== HLA class I histocompatibility antigen, alpha chain G (HLA-G), Homo sapiens ==

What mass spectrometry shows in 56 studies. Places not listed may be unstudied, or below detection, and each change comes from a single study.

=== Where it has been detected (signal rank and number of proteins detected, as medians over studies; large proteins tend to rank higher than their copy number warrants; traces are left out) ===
  colon goblet cells	no. 440 of 6800 (1 study)
  vertebra	no. 540 of 5700 (1 study)
  LP-1 cells	no. 820 of 8100 (1 study)
  skull	no. 710 of 5100 (1 study)
  placenta barrier model	no. 1100 of 7000 (1 study)
  iPSC-derived endothelial cells	no. 1200 of 6700 (1 study)
  pelvis	no. 1200 of 5400 (1 study)
  NCI-H1975 cells	no. 1500 of 7900 (1 study)
  ovarian tumor	no. 1600 of 7700 (2 studies, 880 to 2300)
  jejunal enteroids	no. 1500 of 6700 (1 study)
  A431 cells	no. 1700 of 7900 (1 study)
  head and neck squamous cell carcinoma tumor	no. 1800 of 9200 (1 study)
  OPM-2 cells	no. 1800 of 8100 (1 study)
  jejunal mucosa	no. 1700 of 6400 (1 study)
  decidua	no. 930 of 1900 (1 study)
  PEO1 cells	no. 1700 of 6300 (1 study)
  LPS141 cells	no. 2100 of 8200 (1 study)
  jejunal enterocytes	no. 2000 of 6200 (1 study)
  HFF-1 cells	no. 1800 of 5400 (1 study)
  BeWo b30 cells	no. 1600 of 4000 (1 study)
  intestinal organoid monolayers (Homo sapiens with microbial community)	no. 2300 of 6300 (1 study)
  SU.86.86 cells	no. 2600 of 7900 (1 study)
  NCI-H2030 cells	no. 2700 of 7900 (1 study)
  trophoblast stem cells	no. 2100 of 4400 (1 study)
  SK-MEL-2 cells	no. 2600 of 6600 (1 study)
  WI-38 cells	no. 1600 of 2500 (1 study)
  liver	no. 2300 of 4900 (7 studies, 1100 to 3200)
  SK-MEL-147 cells	no. 3000 of 8000 (1 study)
  SKOV3-IP1 cells	no. 2800 of 6300 (1 study)
  transplanted colon organoids	no. 2500 of 4700 (1 study)
  synovial fibroblasts	no. 2900 of 6000 (1 study)
  colon organoids	no. 3300 of 7500 (1 study)
  PNT1A cells	no. 2800 of 5300 (1 study)
  lung tumor	no. 3200 of 6800 (2 studies, 2800 to 3600)
  intestinal epithelial cell monolayers	no. 2900 of 5500 (1 study)
  pancreatic stroma	no. 2900 of 5300 (1 study)
  bile duct	no. 2700 of 4600 (1 study)
  KYSE-270 cells	no. 3800 of 8300 (1 study)
  enteroids	no. 3400 of 6300 (1 study)
  bone marrow mesenchymal stromal cells	no. 3300 of 5800 (1 study)
  T-REx-293 cells	no. 3100 of 5200 (1 study)
  skin-derived mast cells	no. 2700 of 4100 (1 study)
  Jurkat cells	no. 3800 of 7500 (1 study)
  OVCAR-3 cells	no. 4400 of 7300 (1 study)
  HCT116 cells	no. 3800 of 5500 (3 studies, 2300 to 5000)
  COR-L24 cells	no. 4700 of 8500 (1 study)
  DU145 cells	no. 4100 of 6000 (1 study)
  exocrine pancreas parenchyma	no. 4000 of 5900 (1 study)
  OV231 cells	no. 4500 of 7200 (1 study)
  TT cells	no. 5000 of 8100 (1 study)
  mammary xenograft tumor (Homo sapiens with Mus musculus)	no. 5500 of 8300 (1 study)

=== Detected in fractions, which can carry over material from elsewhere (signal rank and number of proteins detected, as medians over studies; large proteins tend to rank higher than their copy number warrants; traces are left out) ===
  SUP-B15 cells, cell surface	no. 22 of 2300 (1 study)
  TOM-1 cells, cell surface	no. 49 of 2300 (1 study)
  SEM cells, cell surface	no. 75 of 2400 (1 study)
  B-ALL cell lines, cell surface	no. 82 of 750 (1 study)
  REH cells, cell surface	no. 210 of 2300 (1 study)
  ARPE-19 cells, extracellular vesicles	no. 480 of 1700 (1 study)
  C91/PL cells, virions (Homo sapiens with Human T-lymphotropic virus 1)	no. 580 of 2100 (1 study)
  glioblastoma cells, mitochondria-associated membranes	no. 1900 of 7500 (1 study)

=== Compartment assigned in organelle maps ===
  plasma membrane	MRC-5 cells, HFFF2 cells, fibroblasts

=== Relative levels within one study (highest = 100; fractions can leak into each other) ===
  MDA-MB-231 cells 100, HCC1937 cells 78, MDA-MB-468 cells 52, BT-549 cells 30, down to HCC1599 cells 22
  SUP-B15 cells cell surface 100, TOM-1 cells cell surface 43, SEM cells cell surface 19, REH cells cell surface 8
  SUP-B15 cells 100, TALL-104 cells 92, COG-LL-356h cells 81, MHH-CALL-2 cells 59, down to MOLT-13 cells 10
  SU.86.86 cells 100, KYSE-270 cells 48, COR-L24 cells 28, TT cells 23
  NCI-H1975 cells 100, A431 cells 87, LPS141 cells 58, NCI-H2030 cells 40, down to BLM cells 3
  fractions of MDA-MB-231 cells: large extracellular vesicles 100, blebbisomes 72, motile vesicles 51, small extracellular vesicles 49

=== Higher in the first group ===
  primary human brain astrocytes cultured from healthy cortical tissue | SARS-CoV-2 infection vs mock | 1.5-fold (n=3)
  primary human brain astrocytes cultured from healthy cortical tissue | HIV-1 and SARS-CoV-2 co-infection vs mock | 2.1-fold (n=3)
  differentiated epithelial cells of human colon organoids grown in vitro vs stem cells of human colon organoids grown in vitro | differentiated cells vs stem cells | 2.1-fold (n=3)
  human EW-1 Ewing sarcoma cells with doxycycline-inducible EWSR1-FLI1 shRNA | doxycycline-induced EWSR1-FLI1 knockdown vs untreated | 1.5-fold (n=3)
  microdissected parenchymal regions of pancreas from pancreatic ductal adenocarcinoma patients | neoplastic parenchyma vs histologically healthy acinar parenchyma | 2.5-fold (n=9)
  laser-microdissected epithelial cells from human fallopian tube lesions and high-grade serous carcinoma | invasive carcinoma vs FOXJ1-negative epithelium | 2.2-fold (n=6)
  human HFF-1 foreskin fibroblasts | HCMV infection (48 h) vs mock, in wild-type cells | 1.8-fold (n=4)
  human jejunal enteroids derived from adult stem cells | basal-out suspension culture vs Matrigel culture, both in differentiation medium for 6 days | 1.9-fold (n=4)
  human jejunal enteroids derived from adult stem cells | apical-out suspension culture vs Matrigel culture, both in differentiation medium for 6 days | 2.4-fold (n=4)
  human MDA-MB-231 breast cancer cells | palbociclib (7 days) vs DMSO, in serum-containing medium | 2.6-fold (n=2)
  human MDA-MB-231 breast cancer cells | palbociclib (7 days) vs DMSO, serum-free medium for the last 24 h | 2.4-fold (n=3)
  human MHH-ES-1 Ewing sarcoma cells with doxycycline-inducible EWSR1-FLI1 shRNA | doxycycline-induced EWSR1-FLI1 knockdown vs untreated | 1.7-fold (n=3)
  human NCI-H1944 lung adenocarcinoma cells | IFN-γ (24 h) vs no IFN-γ, both with negative control siRNA | 2.3-fold (n=3)
  human NCI-H1944 lung adenocarcinoma cells | IFN-γ (48 h) vs no IFN-γ, both with negative control siRNA | 3.1-fold (n=3)
  human NCI-H1944 lung adenocarcinoma cells | IFN-γ (24 h) vs no IFN-γ, both with PTP4A1 siRNA | 2.2-fold (n=3)
  human NCI-H1944 lung adenocarcinoma cells | IFN-γ (48 h) vs no IFN-γ, both with PTP4A1 siRNA | 3.5-fold (n=3)
  human RD-ES Ewing sarcoma cells with doxycycline-inducible EWSR1-FLI1 shRNA | doxycycline-induced EWSR1-FLI1 knockdown vs untreated | 1.6-fold (n=3)
  trophoblast organoids derived from human trophoblast stem cells | BAP1 overexpression vs control | 3.6-fold (n=3)
  urothelial bladder cancer tissue from patients | stage T2-T3 grade 3 vs stage Ta grade 1 tumours | 2-fold (n=6)

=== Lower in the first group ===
  bioprinted 3D vascularized placenta barrier tissue models made from primary human trophoblasts and stroma cells | late-stage vs early-stage model | 2.6-fold (n=3)
  human POE Ewing sarcoma cells with doxycycline-inducible EWSR1-FLI1 shRNA | doxycycline-induced EWSR1-FLI1 knockdown vs untreated | 2.1-fold (n=3)
  human RH-1 Ewing sarcoma cells with doxycycline-inducible EWSR1-FLI1 shRNA | doxycycline-induced EWSR1-FLI1 knockdown vs untreated | 1.9-fold (n=3)

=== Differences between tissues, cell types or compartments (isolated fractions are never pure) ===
  Homo sapiens CD4+ T cells | membrane/organelle fraction vs cytosol, resting cells | 3-fold higher (n=3)